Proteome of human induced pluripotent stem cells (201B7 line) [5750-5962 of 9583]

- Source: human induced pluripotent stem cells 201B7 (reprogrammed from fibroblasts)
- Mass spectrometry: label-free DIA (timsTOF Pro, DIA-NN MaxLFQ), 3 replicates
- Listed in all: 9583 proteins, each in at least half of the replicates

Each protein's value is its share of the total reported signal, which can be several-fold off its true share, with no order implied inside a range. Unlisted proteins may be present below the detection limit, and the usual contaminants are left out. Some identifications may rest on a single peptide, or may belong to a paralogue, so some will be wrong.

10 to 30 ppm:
Gene	Protein
ACADL	Long-chain specific acyl-CoA dehydrogenase, mitochondrial
ACIN1	Apoptotic chromatin condensation inducer in the nucleus
ACTMAP	Actin maturation protease
ADCY2	Adenylate cyclase type 2
ADGRB1	Adhesion G protein-coupled receptor B1
AGPAT2	1-acyl-sn-glycerol-3-phosphate acyltransferase beta
AKR1C3	Aldo-keto reductase family 1 member C3
ANAPC16	Anaphase-promoting complex subunit 16
AP4S1	AP-4 complex subunit sigma-1
APLF	Aprataxin and PNK-like factor
APLP2	Amyloid beta precursor like protein 2
ARHGAP26	Rho GTPase-activating protein 26
ARHGEF5	Rho guanine nucleotide exchange factor 5
ARHGEF6	Rho guanine nucleotide exchange factor 6
ARMC5	Armadillo repeat-containing protein 5
ARMC8	Armadillo repeat-containing protein 8
ASAP1	Arf-GAP with SH3 domain, ANK repeat and PH domain-containing protein 1
ASCL4	Achaete-scute homolog 4
ASRGL1	Isoaspartyl peptidase/L-asparaginase
ATG13	Autophagy-related protein 13
ATG4C	Cysteine protease ATG4C
ATOSA	Atos homolog protein A
ATP13A3	Polyamine-transporting ATPase 13A3
B3GNT2	N-acetyllactosaminide beta-1,3-N-acetylglucosaminyltransferase 2
BAZ1A	Bromodomain adjacent to zinc finger domain protein 1A
BNC2	Zinc finger protein basonuclin-2
C2orf76	UPF0538 protein C2orf76
CAMSAP2	Calmodulin-regulated spectrin-associated protein 2
CAMTA1	Calmodulin-binding transcription activator 1
CARMIL2	Capping protein, Arp2/3 and myosin-I linker protein 2
CCDC174	Coiled-coil domain-containing protein 174
CCNL1	Cyclin-L1
CCNY	Cyclin-Y
CENPX	Centromere protein X
CEP170	Centrosomal protein of 170 kDa
CEP55	Centrosomal protein of 55 kDa
CHGA	Chromogranin-A
CHMP6	Charged multivesicular body protein 6
CHTF8	Chromosome transmission fidelity protein 8 homolog
COMMD9	COMM domain-containing protein 9
COQ9	Ubiquinone biosynthesis protein COQ9, mitochondrial
COX16	Cytochrome c oxidase assembly protein COX16 homolog, mitochondrial
CRACD	Capping protein-inhibiting regulator of actin dynamics
CRAT	Carnitine O-acetyltransferase
CRCP	DNA-directed RNA polymerase III subunit RPC9
CTDSPL	CTD small phosphatase-like protein
CYHR1	Cysteine and histidine-rich protein 1
DNAH1	Dynein axonemal heavy chain 1
DUS1L	tRNA-dihydrouridine(16/17) synthase [NAD(P)(+)]-like
EDIL3	EGF-like repeat and discoidin I-like domain-containing protein 3
EFEMP1	EGF-containing fibulin-like extracellular matrix protein 1
EHD2	EH domain-containing protein 2
EPB41L4B	Band 4.1-like protein 4B
ERBIN	Erbin
ERLEC1	Endoplasmic reticulum lectin 1
FAM120C	Constitutive coactivator of PPAR-gamma-like protein 2
FAM168A	Protein FAM168A
FERMT1	Fermitin family homolog 1
FKBP9	Peptidyl-prolyl cis-trans isomerase FKBP9
FKBPL	FK506-binding protein-like
FMR1	Fragile X messenger ribonucleoprotein 1
FNDC3A	Fibronectin type-III domain-containing protein 3A
FZD2	Frizzled-2
G6PC3	Glucose-6-phosphatase 3
GALC	Galactocerebrosidase
GALE	UDP-glucose 4-epimerase
GDA	Guanine deaminase
GEN1	Flap endonuclease GEN homolog 1
GGT7	Glutathione hydrolase 7
GLCCI1	Glucocorticoid-induced transcript 1 protein
GNAZ	Guanine nucleotide-binding protein G(z) subunit alpha
GPRC5C	G-protein coupled receptor family C group 5 member C
GPRIN1	G protein-regulated inducer of neurite outgrowth 1
GRK6	G protein-coupled receptor kinase 6
GTSE1	G2 and S phase-expressed protein 1
GUF1	Translation factor GUF1, mitochondrial
HIPK2	Homeodomain-interacting protein kinase 2
HNMT	Histamine N-methyltransferase
HSD17B11	Estradiol 17-beta-dehydrogenase 11
HSPA4L	Heat shock 70 kDa protein 4L
HSPBAP1	HSPB1-associated protein 1
ICAM3	Intercellular adhesion molecule 3
IFT22	Intraflagellar transport protein 22 homolog
IFT56	Intraflagellar transport protein 56
IPO13	Importin-13
IQSEC1	IQ motif and SEC7 domain-containing protein 1
ITM2B	Integral membrane protein 2B
JAM3	Junctional adhesion molecule C
KANSL3	KAT8 regulatory NSL complex subunit 3
KAT5	Histone acetyltransferase KAT5
KBTBD2	Kelch repeat and BTB domain-containing protein 2
KHNYN	Protein KHNYN
LIN9	Protein lin-9 homolog
LMTK2	Serine/threonine-protein kinase LMTK2
LNPEP	Leucyl-cystinyl aminopeptidase
LRRC3	Leucine-rich repeat-containing protein 3
MAP2K3	Dual specificity mitogen-activated protein kinase kinase 3
MAPK4	Mitogen-activated protein kinase 4
MARK2	Serine/threonine-protein kinase MARK2
MBNL2	Muscleblind-like protein 2
MCEE	Methylmalonyl-CoA epimerase, mitochondrial
MED29	Mediator of RNA polymerase II transcription subunit 29
MICOS10	MICOS complex subunit MIC10
MLYCD	Malonyl-CoA decarboxylase, mitochondrial
MMP2	72 kDa type IV collagenase
MND1	Meiotic nuclear division protein 1 homolog
MOCS1	Molybdenum cofactor biosynthesis protein 1
MOCS3	Adenylyltransferase and sulfurtransferase MOCS3
MOXD1	DBH-like monooxygenase protein 1
MPV17	Mitochondrial inner membrane protein Mpv17
MTNAP1	Mitochondrial nucleoid-associated protein 1
MYSM1	Deubiquitinase MYSM1
NAB2	NGFI-A-binding protein 2
NACC2	Nucleus accumbens-associated protein 2
NADK	NAD kinase
NBEAL2	Neurobeachin-like protein 2
NDE1	Nuclear distribution protein nudE homolog 1
NDRG2	Protein NDRG2
NEK3	Serine/threonine-protein kinase Nek3
NHS	Actin remodeling regulator NHS
NOCT	Nocturnin
OSGEPL1	tRNA N6-adenosine threonylcarbamoyltransferase, mitochondrial
PAAT	ATPase PAAT
PACC1	Proton-activated chloride channel
PAFAH2	Platelet-activating factor acetylhydrolase 2, cytoplasmic
PAN3	PAN2-PAN3 deadenylation complex subunit PAN3
PANK1	Pantothenate kinase 1
PCBD2	Pterin-4-alpha-carbinolamine dehydratase 2
PCGF6	Polycomb group RING finger protein 6
PEX26	Peroxisome assembly protein 26
PGAP4	GPI-N-acetylgalactosamine transferase PGAP4
PHLDB2	Pleckstrin homology-like domain family B member 2
PHLPP1	PH domain leucine-rich repeat-containing protein phosphatase 1
PIBF1	Progesterone-induced-blocking factor 1
PKNOX1	Homeobox protein PKNOX1
PKP2	Plakophilin-2
PM20D2	Xaa-Arg dipeptidase
POLR3H	DNA-directed RNA polymerase III subunit RPC8
POLR3K	DNA-directed RNA polymerase III subunit RPC10
PPP2R2C	Serine/threonine-protein phosphatase 2A 55 kDa regulatory subunit B gamma isoform
PRKCZ	Protein kinase C zeta type
PRMT9	Protein arginine N-methyltransferase 9
PYGO2	Pygopus homolog 2
RAD54B	DNA repair and recombination protein RAD54B
RASSF4	Ras association domain-containing protein 4
RBM45	RNA-binding protein 45
RCHY1	RING finger and CHY zinc finger domain-containing protein 1
RCOR3	REST corepressor 3
REEP6	Receptor expression-enhancing protein 6
RPS6KA6	Ribosomal protein S6 kinase alpha-6
RRAGC	Ras-related GTP-binding protein C
RSRC2	Arginine/serine-rich coiled-coil protein 2
SAV1	Protein salvador homolog 1
SCG3	Secretogranin-3
SELENOK	Selenoprotein K
SENP6	Sentrin-specific protease 6
SENP8	Sentrin-specific protease 8
SGSM2	Small G protein signaling modulator 2
SH3GL3	Endophilin-A3
SHROOM3	Protein Shroom3
SIN3B	Paired amphipathic helix protein Sin3b
SIRT6	NAD-dependent protein deacylase sirtuin-6
SLC38A10	Solute carrier family 38 member 10
SMURF1	E3 ubiquitin-protein ligase SMURF1
SP2	Transcription factor Sp2
SREBF1	Sterol regulatory element-binding protein 1
STK10	Serine/threonine-protein kinase 10
STK33	Serine/threonine-protein kinase 33
STMN3	Stathmin-3
STX10	Syntaxin-10
TAF10	Transcription initiation factor TFIID subunit 10
TAF9	Transcription initiation factor TFIID subunit 9
TAX1BP1	Tax1-binding protein 1
TBC1D1	TBC1 domain family member 1
TEAD3	Transcriptional enhancer factor TEF-5
TEFM	Transcription elongation factor, mitochondrial
TET1	Methylcytosine dioxygenase TET1
TFDP1	Transcription factor Dp-1
THAP9	DNA transposase THAP9
TIMP1	Metalloproteinase inhibitor 1
TMEM126B	Complex I assembly factor TMEM126B, mitochondrial
TMEM255A	Transmembrane protein 255A
TMEM63A	Mechanosensitive cation channel TMEM63A
TMF1	TATA element modulatory factor
TOMM40L	Mitochondrial import receptor subunit TOM40B
TPRKB	EKC/KEOPS complex subunit TPRKB
TRAF6	TNF receptor-associated factor 6
TRAPPC6A	Trafficking protein particle complex subunit 6A
TRIM36	E3 ubiquitin-protein ligase TRIM36
TRIM5	Tripartite motif-containing protein 5
TTC13	Tetratricopeptide repeat protein 13
UBR3	E3 ubiquitin-protein ligase UBR3
UCK1	Uridine-cytidine kinase 1
UPP1	Uridine phosphorylase 1
UST	Uronyl 2-sulfotransferase
VAMP3	Vesicle-associated membrane protein 3
VLDLR	Very low-density lipoprotein receptor
VMA12	Vacuolar ATPase assembly protein VMA12
WARS2	Tryptophan--tRNA ligase, mitochondrial
XPA	DNA repair protein complementing XP-A cells
YPEL5	Protein yippee-like 5
ZBTB12	Zinc finger and BTB domain-containing protein 12
ZBTB3	Zinc finger and BTB domain-containing protein 3
ZCCHC9	Zinc finger CCHC domain-containing protein 9
ZFAND3	AN1-type zinc finger protein 3
ZFYVE1	Zinc finger FYVE domain-containing protein 1
ZNF460	Zinc finger protein 460
ZNF592	Zinc finger protein 592
ZNF740	Zinc finger protein 740
ZNF771	Zinc finger protein 771
ZNHIT6	Box C/D snoRNA protein 1
ZRSR2	U2 small nuclear ribonucleoprotein auxiliary factor 35 kDa subunit-related protein 2
ZSCAN18	Zinc finger and SCAN domain-containing protein 18